# Proteins of the cytoplasmic fraction of rat INS-1E insulinoma cells (rows 1–378 of 6815)

INS-1E rat insulinoma cells, a standard model of pancreatic beta cells, were split by subcellular fractionation into cytoplasmic, membrane and nuclear fractions. This page covers the soluble cytoplasmic fraction. The parent study examines how insulin mRNA is stabilised by TENT5-mediated readenylation.

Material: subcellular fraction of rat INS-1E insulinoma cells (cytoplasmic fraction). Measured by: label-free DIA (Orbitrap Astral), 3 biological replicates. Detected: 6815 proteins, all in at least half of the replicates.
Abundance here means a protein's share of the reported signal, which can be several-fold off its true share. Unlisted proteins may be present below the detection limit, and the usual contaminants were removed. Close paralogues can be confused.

| gene | protein | amount (%) |
| --- | --- | --- |
| AABR07025010.1 | glyceraldehyde-3-phosphate dehydrogenase (phosphorylating) | 3.3 |
| Eef1a1 | Elongation factor 1-alpha 1 | 2.5 |
| ENSRNOG00000070725 | Tubulin alpha chain | 2.5 |
| Gapdh | Glyceraldehyde-3-phosphate dehydrogenase | 2.4 |
| Gapdh-ps1 | Glyceraldehyde-3-phosphate dehydrogenase, pseudogene 1 | 2.3 |
| Tubb3 | Tubulin beta-3 chain | 2 |
| Pkm | Pyruvate kinase PKM | 1.7 |
| Eef1a2 | Elongation factor 1-alpha 2 | 1.7 |
| Tubb4a | Tubulin beta chain | 1.6 |
| Ppia | Peptidyl-prolyl cis-trans isomerase A | 1.5 |
| LOC134480898 | Glyceraldehyde-3-phosphate dehydrogenase | 1.4 |
| Tuba4a | Tubulin alpha-4A chain | 1.4 |
| Eno1 | Alpha-enolase | 1.4 |
| Tuba1c | Tubulin alpha chain | 1.4 |
| Eef1a1l1 | Eukaryotic translation elongation factor 1 alpha 1 like 1 | 1.3 |
| Hsp90ab1 | Heat shock protein HSP 90-beta | 1.2 |
| Tubb5 | Tubulin beta-5 chain | 1.1 |
| LOC108352348 | Glyceraldehyde-3-phosphate dehydrogenase | 1.1 |
| Actbl2 | Actin, beta-like 2 | 1 |
| Ywhae | 14-3-3 protein epsilon | 1 |
| AABR07021573.2 | Uncharacterized protein | 0.95 |
| Acly | ATP-citrate synthase | 0.91 |
| Aldoa | Fructose-bisphosphate aldolase | 0.86 |
| Pfn1 | Profilin-1 | 0.67 |
| Pgk1 | Phosphoglycerate kinase 1 | 0.66 |
| Eef2 | Elongation factor 2 | 0.58 |
| Hsc70-ps1 | Heat shock cognate protein 70, pseudogene 1 | 0.58 |
| Ywhaz | 14-3-3 protein zeta/delta | 0.56 |
| Actb | Actin, cytoplasmic 1 | 0.56 |
| Mdh1 | Malate dehydrogenase, cytoplasmic | 0.55 |
| Hspa8 | Heat shock cognate 71 kDa protein | 0.53 |
| Hspa2 | Heat shock-related 70 kDa protein 2 | 0.5 |
| Cfl1 | Cofilin-1 | 0.48 |
| Eno1-ps20 | phosphopyruvate hydratase | 0.46 |
| Prdx1l1 | Peroxiredoxin-1 | 0.45 |
| Uchl1 | Ubiquitin carboxyl-terminal hydrolase isozyme L1 | 0.45 |
| Nme2 | Nucleoside diphosphate kinase B | 0.44 |
| Hmgb1 | High mobility group protein B1 | 0.42 |
| Scgn | Secretagogin | 0.41 |
| Pgam1 | Phosphoglycerate mutase 1 | 0.37 |
| Hsp90aa1 | Heat shock protein HSP 90-alpha | 0.36 |
| Eno2 | Gamma-enolase | 0.35 |
| Ran | GTP-binding nuclear protein Ran | 0.34 |
| Dstn | Destrin | 0.32 |
| Pebp1 | Phosphatidylethanolamine-binding protein 1 | 0.31 |
| Cdk1 | Cyclin-dependent kinase 1 | 0.31 |
| Arhgdia | Rho GDP-dissociation inhibitor 1 | 0.28 |
| Aldoc | Fructose-bisphosphate aldolase C | 0.28 |
| Gpi | Glucose-6-phosphate isomerase | 0.28 |
| Eno3 | Beta-enolase | 0.28 |
| Tubb6 | Tubulin beta chain | 0.26 |
| Gdi2 | Rab GDP dissociation inhibitor beta | 0.25 |
| Cap1 | Adenylyl cyclase-associated protein 1 | 0.25 |
| Stip1 | Stress-induced-phosphoprotein 1 | 0.24 |
| Eif4a2 | Eukaryotic initiation factor 4A-II | 0.24 |
| Tpi1 | Triosephosphate isomerase | 0.23 |
| Gsto1 | Glutathione S-transferase omega-1 | 0.23 |
| Ywhag | 14-3-3 protein gamma | 0.23 |
| Eif5a | Eukaryotic translation initiation factor 5A-1 | 0.22 |
| Vcp | Transitional endoplasmic reticulum ATPase | 0.22 |
| Tut1 | Elongation factor 1-gamma | 0.22 |
| Tubb4b | Tubulin beta chain | 0.21 |
| Gdi1 | Rab GDP dissociation inhibitor alpha | 0.2 |
| Drg2 | Developmentally-regulated GTP-binding protein 2 | 0.2 |
| Arf5 | ADP-ribosylation factor 5 | 0.19 |
| Anxa6 | Annexin | 0.18 |
| Txn | Thioredoxin | 0.18 |
| Trap1 | Heat shock protein 75 kDa, mitochondrial | 0.17 |
| Uba1 | Ubiquitin-like modifier-activating enzyme 1 | 0.17 |
| Dpysl2 | Dihydropyrimidinase-related protein 2 | 0.17 |
| Gars1 | Glycine--tRNA ligase | 0.17 |
| Wars1 | Tryptophan--tRNA ligase, cytoplasmic | 0.17 |
| Prdx2 | Peroxiredoxin-2 | 0.17 |
| Nap1l1 | Nucleosome assembly protein 1-like 1 | 0.16 |
| Prdx4 | Peroxiredoxin-4 | 0.16 |
| Tagln2 | Transgelin-2 | 0.16 |
| Eif4a1 | RNA helicase | 0.16 |
| Sars1 | Serine--tRNA ligase, cytoplasmic | 0.15 |
| Map1b | Microtubule-associated protein 1B | 0.14 |
| Prps1l3 | Ribose-phosphate pyrophosphokinase 1 | 0.14 |
| Cct6a | Chaperonin containing TCP1 subunit 6A | 0.14 |
| Cltc | Clathrin heavy chain | 0.14 |
| Adss2 | Adenylosuccinate synthetase isozyme 2 | 0.14 |
| Prps2 | Ribose-phosphate pyrophosphokinase 2 | 0.14 |
| Cand1 | Cullin-associated NEDD8-dissociated protein 1 | 0.14 |
| Akr1a1 | Aldo-keto reductase family 1 member A1 | 0.13 |
| Myh9 | Myosin-9 | 0.13 |
| Ranbp1 | RAN binding protein 1 | 0.13 |
| Pfkm | ATP-dependent 6-phosphofructokinase | 0.13 |
| Ywhaq | 14-3-3 protein theta | 0.13 |
| Ppp2r1a | Protein phosphatase 2 scaffold subunit A alpha | 0.13 |
| Wdr1 | WD repeat-containing protein 1 | 0.13 |
| Akr1b1 | aldose reductase | 0.13 |
| Cct2 | T-complex protein 1 subunit beta | 0.13 |
| Rab14 | Ras-related protein Rab-14 | 0.12 |
| Fabp5 | Fatty acid-binding protein 5 | 0.12 |
| Arg1 | Arginase-1 | 0.12 |
| Pbld2 | Phenazine biosynthesis-like protein domain containing 2 | 0.12 |
| Dbi | Acyl-CoA-binding protein | 0.12 |
| Iqgap1 | IQ motif containing GTPase activating protein 1 | 0.12 |
| Gstm7 | Glutathione S-transferase Mu 7 | 0.12 |
| St13 | Hsc70-interacting protein | 0.12 |
| Cct4 | T-complex protein 1 subunit delta | 0.11 |
| Ube2i | SUMO-conjugating enzyme UBC9 | 0.11 |
| Ptges3 | Prostaglandin E synthase 3 | 0.11 |
| Hint1 | Adenosine 5'-monophosphoramidase HINT1 | 0.11 |
| Iqgap2 | IQ motif containing GTPase activating protein 2 | 0.11 |
| Ube2n | Ubiquitin-conjugating enzyme E2 N | 0.11 |
| Cct3 | T-complex protein 1 subunit gamma | 0.11 |
| Arf1 | ADP-ribosylation factor 1 | 0.11 |
| Actr1a | Actin related protein 1A | 0.11 |
| Txnl1 | Thioredoxin-like 1 | 0.11 |
| H2ax | Histone H2A | 0.11 |
| Tubb2a | Tubulin beta-2A chain | 0.11 |
| Pbld | Phenazine biosynthesis-like domain-containing protein | 0.1 |
| Txnrd1 | Thioredoxin reductase 1, cytoplasmic | 0.1 |
| Anxa5 | Annexin A5 | 0.1 |
| Psma1 | Proteasome subunit alpha type-1 | 0.1 |
| Eef1b2 | Elongation factor 1-beta | 0.1 |
| Uba52 | Ubiquitin-ribosomal protein eL40 fusion protein | 0.1 |
| Cmpk1 | UMP-CMP kinase | 0.1 |
| Rps20l3 | Small ribosomal subunit protein uS10 | 0.1 |
| Taldo1 | Transaldolase | 0.1 |
| Ube2v1l1 | Ubiquitin conjugating enzyme E2 V1 | 0.1 |
| Crmp1 | Dihydropyrimidinase-related protein 1 | 0.1 |
| Pcbp2 | Poly(rC) binding protein 2 | 0.099 |
| Actr3 | Actin-related protein 3 | 0.099 |
| Hprt1 | Hypoxanthine-guanine phosphoribosyltransferase | 0.098 |
| Tfg | Trafficking from ER to golgi regulator | 0.098 |
| Hars1 | Histidine--tRNA ligase, cytoplasmic | 0.098 |
| Nans | N-acetylneuraminate-9-phosphate synthase | 0.098 |
| Tkt | Transketolase | 0.097 |
| A0ABK0LRD2 | Core Histone H2A/H2B/H3 domain-containing protein | 0.097 |
| Prdx5 | Peroxiredoxin-5, mitochondrial | 0.096 |
| Psma6 | Proteasome subunit alpha type-6 | 0.096 |
| Tcp1 | T-complex protein 1 subunit alpha | 0.095 |
| Otub1 | Ubiquitin thioesterase OTUB1 | 0.095 |
| Cct8 | T-complex protein 1 subunit theta | 0.094 |
| Hspa4 | Heat shock 70 kDa protein 4 | 0.093 |
| Hmgb2 | High mobility group protein B2 | 0.093 |
| Park7 | Parkinson disease protein 7 homolog | 0.093 |
| Pfkfb2 | 6-phosphofructo-2-kinase/fructose-2,6-bisphosphatase 2 | 0.092 |
| Ywhab | 14-3-3 protein beta/alpha | 0.092 |
| Anxa4 | Annexin | 0.092 |
| Cct5 | T-complex protein 1 subunit epsilon | 0.091 |
| Naca | Nascent polypeptide associated complex subunit alpha | 0.09 |
| Eif4a3 | Eukaryotic initiation factor 4A-III | 0.09 |
| Ppa1 | inorganic diphosphatase | 0.09 |
| Ywhah | 14-3-3 protein eta | 0.09 |
| Bin1 | Myc box-dependent-interacting protein 1 | 0.09 |
| Rps16 | Small ribosomal subunit protein uS9 | 0.089 |
| Elp1 | Elongator complex protein 1 | 0.089 |
| Arpc4 | Actin-related protein 2/3 complex subunit 4 | 0.087 |
| Fdps | Farnesyl pyrophosphate synthase | 0.087 |
| Pfkp | ATP-dependent 6-phosphofructokinase, platelet type | 0.087 |
| Pcbp3 | Poly(rC) binding protein 3 | 0.086 |
| Tsn | Translin | 0.086 |
| Arpc3 | Actin-related protein 2/3 complex subunit 3 | 0.086 |
| Ezr | Ezrin | 0.085 |
| Pfkl | ATP-dependent 6-phosphofructokinase, liver type | 0.085 |
| Rps13 | Small ribosomal subunit protein uS15 | 0.083 |
| Yars1 | Tyrosine--tRNA ligase | 0.082 |
| Cct7 | T-complex protein 1 subunit eta | 0.081 |
| Kif5b | Kinesin-1 heavy chain | 0.081 |
| Tpt1 | Translationally-controlled tumor protein | 0.081 |
| Nme1 | Nucleoside diphosphate kinase A | 0.081 |
| Psma7 | Proteasome subunit alpha type-7 | 0.081 |
| Glrx3 | PKC-interacting cousin of thioredoxin | 0.081 |
| Stk38l | non-specific serine/threonine protein kinase | 0.08 |
| Ube2l3 | E2 ubiquitin-conjugating enzyme | 0.08 |
| Tubal3 | Tubulin alpha chain | 0.079 |
| Ube2t | Ubiquitin-conjugating enzyme E2 T | 0.079 |
| Rpl18 | Large ribosomal subunit protein eL18 | 0.077 |
| Glul | Glutamine synthetase | 0.076 |
| Bag3 | BAG family molecular chaperone regulator 3 | 0.076 |
| Sod1 | Superoxide dismutase [Cu-Zn] | 0.076 |
| Dpp3 | Dipeptidyl peptidase 3 | 0.076 |
| Rac3 | Rac family small GTPase 3 | 0.075 |
| Clic1 | Chloride intracellular channel protein 1 | 0.075 |
| Arpc2 | Actin-related protein 2/3 complex subunit 2 | 0.075 |
| Atp6v1e1 | ATPase H+ transporting V1 subunit E1 | 0.075 |
| Cbr1 | Carbonyl reductase [NADPH] 1 | 0.074 |
| Gspt1 | G1 to S phase transition 1 | 0.074 |
| Dars1 | Aspartate--tRNA ligase, cytoplasmic | 0.073 |
| Rps25 | Small ribosomal subunit protein eS25 | 0.073 |
| Prkar1a | cAMP-dependent protein kinase type I-alpha regulatory subunit | 0.072 |
| Umps | Uridine 5'-monophosphate synthase | 0.072 |
| Bkgd | Ester hydrolase C11orf54 homolog | 0.072 |
| Pgm1 | Phosphoglucomutase-1 | 0.071 |
| Rpl17 | Large ribosomal subunit protein uL22 | 0.071 |
| Rps15a-ps9 | Small ribosomal subunit protein uS8 | 0.071 |
| Pcbp1 | Poly(rC) binding protein 1 | 0.071 |
| Qdpr | Dihydropteridine reductase | 0.069 |
| Aacs | Acetoacetyl-CoA synthetase | 0.069 |
| Ahcy | Adenosylhomocysteinase | 0.069 |
| Kpnb1 | Importin subunit beta-1 | 0.068 |
| Fkbp1a | Peptidyl-prolyl cis-trans isomerase FKBP1A | 0.068 |
| Mapt | Microtubule-associated protein | 0.068 |
| Atp6v1a | V-type proton ATPase catalytic subunit A | 0.066 |
| Fau | Small ribosomal subunit protein eS30 | 0.066 |
| Rpl24 | Large ribosomal subunit protein eL24 | 0.065 |
| Fkbp4 | Peptidyl-prolyl cis-trans isomerase FKBP4 | 0.065 |
| Arhgap1 | Rho GTPase activating protein 1 | 0.065 |
| Blmh | Bleomycin hydrolase | 0.065 |
| Acat2 | Acetyl-CoA acetyltransferase, cytosolic | 0.065 |
| Aldh7a1 | Alpha-aminoadipic semialdehyde dehydrogenase | 0.064 |
| Crabp1 | Cellular retinoic acid-binding protein 1 | 0.064 |
| Atp6v1b2 | V-type proton ATPase subunit B, brain isoform | 0.064 |
| Sec23b | Protein transport protein SEC23 | 0.063 |
| Rps28 | Small ribosomal subunit protein eS28 | 0.063 |
| Hnrnpk | Heterogeneous nuclear ribonucleoprotein K | 0.063 |
| Ppp2cb | Serine/threonine-protein phosphatase 2A catalytic subunit beta isoform | 0.063 |
| Dync1h1 | Cytoplasmic dynein 1 heavy chain 1 | 0.062 |
| Psma4 | Proteasome subunit alpha type-4 | 0.062 |
| Psmd7 | Proteasome 26S subunit, non-ATPase 7 | 0.062 |
| Actr2 | Actin-related protein 2 | 0.062 |
| Rars1 | Arginine--tRNA ligase, cytoplasmic | 0.061 |
| Gpd1 | Glycerol-3-phosphate dehydrogenase [NAD(+)], cytoplasmic | 0.061 |
| Rpl31 | Large ribosomal subunit protein eL31 | 0.061 |
| Nap1l4 | Nucleosome assembly protein 1-like 4 | 0.06 |
| Fasn | Fatty acid synthase | 0.06 |
| Pitpna | Phosphatidylinositol transfer protein alpha isoform | 0.06 |
| Pafah1b1 | Platelet-activating factor acetylhydrolase IB subunit alpha | 0.06 |
| Cbr3 | Carbonyl reductase [NADPH] 3 | 0.06 |
| Pcna | Proliferating cell nuclear antigen | 0.059 |
| Pin1 | Peptidyl-prolyl cis-trans isomerase | 0.059 |
| Etf1 | Eukaryotic peptide chain release factor subunit 1 | 0.059 |
| Psmd2 | 26S proteasome non-ATPase regulatory subunit 2 | 0.059 |
| Rps9 | Small ribosomal subunit protein uS4 | 0.059 |
| Ube2d3 | Ubiquitin-conjugating enzyme E2 D3 | 0.059 |
| Gcn1 | Stalled ribosome sensor GCN1 | 0.059 |
| Sub1 | Activated RNA polymerase II transcriptional coactivator p15 | 0.058 |
| Rap1gds1 | Rap1 GTPase-GDP dissociation stimulator 1 | 0.058 |
| Anp32e | Acidic leucine-rich nuclear phosphoprotein 32 family member E | 0.058 |
| Pabpc1 | Polyadenylate-binding protein 1 | 0.058 |
| Acot7 | Cytosolic acyl coenzyme A thioester hydrolase | 0.057 |
| Pls3 | Plastin-3 | 0.057 |
| Rps3a | Small ribosomal subunit protein eS1 | 0.057 |
| Me1 | NADP-dependent malic enzyme | 0.057 |
| Ppid | Peptidyl-prolyl cis-trans isomerase D | 0.057 |
| Tpm3 | Tropomyosin alpha-3 chain | 0.057 |
| Rps3 | Small ribosomal subunit protein uS3 | 0.057 |
| Rps8 | Small ribosomal subunit protein eS8 | 0.057 |
| Itpa | Inosine triphosphate pyrophosphatase | 0.057 |
| Gmds | GDP-mannose 4,6 dehydratase | 0.056 |
| Eef1d | Elongation factor 1-delta | 0.056 |
| Dnm1l | Dynamin-1-like protein | 0.056 |
| Comt | Catechol O-methyltransferase | 0.056 |
| Rpl27 | Large ribosomal subunit protein eL27 | 0.055 |
| ENSRNOG00000070921 | SEC24 homolog D, COPII coat complex component | 0.055 |
| Asns | Asparagine synthetase [glutamine-hydrolyzing] | 0.055 |
| Rpl14 | Large ribosomal subunit protein eL14 | 0.055 |
| Fsd1l | Fibronectin type III and SPRY domain containing 1-like | 0.055 |
| Rpl4 | Large ribosomal subunit protein uL4 | 0.055 |
| Xpnpep1 | X-prolyl aminopeptidase 1 | 0.055 |
| Usp14 | Ubiquitin carboxyl-terminal hydrolase | 0.054 |
| Tbca | Tubulin-specific chaperone A | 0.054 |
| Actr1b | Actin related protein 1B | 0.054 |
| Rplp0 | Large ribosomal subunit protein uL10 | 0.054 |
| Tars1 | threonine--tRNA ligase | 0.054 |
| Gstm5 | Glutathione S-transferase Mu 5 | 0.054 |
| Psmc5 | 26S proteasome regulatory subunit 8 | 0.054 |
| Cstb | Cystatin-B | 0.054 |
| Capza2 | F-actin-capping protein subunit alpha-2 | 0.054 |
| Mapre1 | Microtubule-associated protein RP/EB family member 1 | 0.053 |
| Gstm1 | Glutathione S-transferase Mu 1 | 0.053 |
| Ckb | Creatine kinase B-type | 0.053 |
| Rpl13 | Large ribosomal subunit protein eL13 | 0.053 |
| Ndrg1 | Protein NDRG1 | 0.053 |
| Anp32b | Acidic leucine-rich nuclear phosphoprotein 32 family member B | 0.053 |
| Paics | Bifunctional phosphoribosylaminoimidazole carboxylase/phosphoribosylaminoimidazole succinocarboxamide synthetase | 0.053 |
| Rps24 | Small ribosomal subunit protein eS24 | 0.053 |
| Rps15a | Small ribosomal subunit protein uS8 | 0.053 |
| Rps2-ps42 | Small ribosomal subunit protein uS5 | 0.053 |
| Ola1 | Obg-like ATPase 1 | 0.053 |
| Rps18 | Small ribosomal subunit protein uS13 | 0.052 |
| Nars1 | Asparagine--tRNA ligase, cytoplasmic | 0.052 |
| Psmd6 | 26S proteasome non-ATPase regulatory subunit 6 | 0.052 |
| Rps23 | Small ribosomal subunit protein uS12 | 0.051 |
| Rpsa | Small ribosomal subunit protein uS2 | 0.051 |
| Btf3l4 | Transcription factor BTF3 | 0.051 |
| Psmc1 | 26S proteasome regulatory subunit 4 | 0.051 |
| Rpl11 | Large ribosomal subunit protein uL5 | 0.051 |
| Actn4 | Alpha-actinin-4 | 0.051 |
| Abhd14b | Putative protein-lysine deacylase ABHD14B | 0.051 |
| Psmb4 | Proteasome subunit beta type-4 | 0.051 |
| Ppp1ca | Serine/threonine-protein phosphatase PP1-alpha catalytic subunit | 0.051 |
| Psmd14 | Proteasome (Prosome, macropain) 26S subunit, non-ATPase, 14 | 0.05 |
| Dctn2 | Dynactin subunit 2 | 0.049 |
| Ahsa2 | Activator of HSP90 ATPase homolog 2 | 0.049 |
| Rpl23al1 | Large ribosomal subunit protein uL23 | 0.049 |
| Anxa11 | Annexin | 0.048 |
| Gfpt1 | Glutamine--fructose-6-phosphate aminotransferase [isomerizing] 1 | 0.048 |
| Nedd8 | Ubiquitin-like protein NEDD8 | 0.048 |
| Rps4x | Small ribosomal subunit protein eS4 | 0.048 |
| Pdap1 | 28 kDa heat- and acid-stable phosphoprotein | 0.048 |
| Uck1 | Uridine-cytidine kinase | 0.048 |
| Arpc1b | Actin-related protein 2/3 complex subunit 1B | 0.048 |
| Rab5c | small monomeric GTPase | 0.047 |
| Arpc1a | Actin-related protein 2/3 complex subunit 1A | 0.047 |
| Osbp | Oxysterol-binding protein | 0.047 |
| Calm1/Calm2/Calm3 | Calmodulin-1 | 0.047 |
| Mcm7 | DNA replication licensing factor MCM7 | 0.047 |
| Rpl7 | Large ribosomal subunit protein uL30 | 0.047 |
| Rpl23 | Large ribosomal subunit protein uL14 | 0.047 |
| Cndp2 | Cytosolic non-specific dipeptidase | 0.047 |
| Sec31a | Protein transport protein Sec31A | 0.047 |
| Prpf19 | Pre-mRNA-processing factor 19 | 0.046 |
| Klc2 | Kinesin light chain | 0.046 |
| Hdac6 | Protein deacetylase HDAC6 | 0.045 |
| Shmt1 | Serine hydroxymethyltransferase | 0.045 |
| Ampd2 | AMP deaminase 2 | 0.045 |
| ENSRNOG00000067069 | 60S ribosomal protein L7a | 0.045 |
| Prpsap2 | Phosphoribosyl pyrophosphate synthase-associated protein 2 | 0.045 |
| Aldh9a1 | 4-trimethylaminobutyraldehyde dehydrogenase | 0.045 |
| Pa2g4 | Proliferation-associated protein 2G4 | 0.045 |
| ENSRNOG00000063280 | Small ribosomal subunit protein uS5 C-terminal domain-containing protein | 0.045 |
| Psmb3 | Proteasome subunit beta type-3 | 0.045 |
| Lancl1 | Glutathione S-transferase LANCL1 | 0.044 |
| Adh5 | Alcohol dehydrogenase class-3 | 0.044 |
| Iah1 | Isoamyl acetate-hydrolyzing esterase 1 homolog | 0.044 |
| Ins1 | Insulin-1 | 0.044 |
| Psmd11 | 26S proteasome non-ATPase regulatory subunit 11 | 0.044 |
| Rps14 | Small ribosomal subunit protein uS11 | 0.044 |
| Rnpep | Aminopeptidase B | 0.044 |
| Rps10 | Small ribosomal subunit protein eS10 | 0.044 |
| Dynll1 | Dynein light chain 1, cytoplasmic | 0.043 |
| Add2 | Adducin 2 | 0.043 |
| Fen1 | Flap endonuclease 1 | 0.043 |
| Sae1 | SUMO-activating enzyme subunit 1 | 0.042 |
| Rpl35 | Large ribosomal subunit protein uL29 | 0.042 |
| Rps2 | Small ribosomal subunit protein uS5 | 0.042 |
| Rps6 | Small ribosomal subunit protein eS6 | 0.042 |
| Lars1 | Leucine--tRNA ligase, cytoplasmic | 0.042 |
| Ube2k | Ubiquitin-conjugating enzyme E2 K | 0.042 |
| Arpc5 | Actin-related protein 2/3 complex subunit 5 | 0.042 |
| Idh1 | Isocitrate dehydrogenase [NADP] cytoplasmic | 0.042 |
| Ipo7 | Importin 7 | 0.042 |
| Psmd3 | 26S proteasome non-ATPase regulatory subunit 3 | 0.041 |
| Eloc | Elongin-C | 0.041 |
| Gcc2 | GRIP and coiled-coil domain-containing protein 2 | 0.041 |
| Atic | Bifunctional purine biosynthesis protein ATIC | 0.041 |
| Gstz1 | Maleylacetoacetate isomerase | 0.041 |
| Mapk3 | Mitogen-activated protein kinase 3 | 0.041 |
| Ube2m | Charged multivesicular body protein 2A | 0.041 |
| Gsn | Gelsolin | 0.041 |
| Prmt1 | type I protein arginine methyltransferase | 0.041 |
| Pitpnb | Phosphatidylinositol transfer protein beta isoform | 0.041 |
| Tln1 | Talin 1 | 0.041 |
| Pls1 | Plastin 1 | 0.04 |
| Mapre3 | Microtubule-associated protein RP/EB family member 3 | 0.04 |
| Psmb1 | Proteasome subunit beta type-1 | 0.04 |
| Dctn1 | Dynactin subunit 1 | 0.04 |
| Mcts1 | Malignant T-cell-amplified sequence 1 | 0.04 |
| Akr1e2 | 1,5-anhydro-D-fructose reductase | 0.04 |
| LOC134480579 | Large ribosomal subunit protein eL21 | 0.04 |
| Eprs1 | Bifunctional glutamate/proline--tRNA ligase | 0.04 |
| Rpl13l1 | Large ribosomal subunit protein eL13 | 0.04 |
| Rpl9 | Large ribosomal subunit protein uL6 | 0.04 |
| Cdc37 | Hsp90 co-chaperone Cdc37 | 0.039 |
| Nsfl1c | NSFL1 cofactor p47 | 0.039 |
| Ddx39b | Spliceosome RNA helicase Ddx39b | 0.039 |
| Psma5 | Proteasome subunit alpha type | 0.039 |
| Anxa7 | Annexin | 0.039 |
| Anp32a | Acidic leucine-rich nuclear phosphoprotein 32 family member | 0.039 |
| Glod4 | Glyoxalase domain-containing protein 4 | 0.039 |
| Metap2 | Methionine aminopeptidase 2 | 0.039 |
| Rpl34 | Large ribosomal subunit protein eL34 | 0.039 |
| Npepps | Aminopeptidase | 0.039 |
| Aco1 | Aconitase 1 | 0.039 |
| Rad23b | UV excision repair protein RAD23 homolog B | 0.039 |
| Rpl22 | Large ribosomal subunit protein eL22 | 0.038 |
| Myl6bl1 | Myosin light chain 6B like 1 | 0.038 |
| Eif4h | Eukaryotic translation initiation factor 4H | 0.038 |
| Csnk2a1 | Casein kinase II subunit alpha | 0.038 |
| Pdxk | Pyridoxal kinase | 0.038 |
| Cse1l | Exportin-2 | 0.038 |
| Ube3d | Stathmin | 0.038 |

Glycolytic enzymes (GAPDH, enolase, pyruvate kinase, aldolase, phosphoglycerate kinase), tubulins and elongation factors dominate, as expected for cytosol. Insulin, which is stored in membrane-bound granules, is not among the top entries here.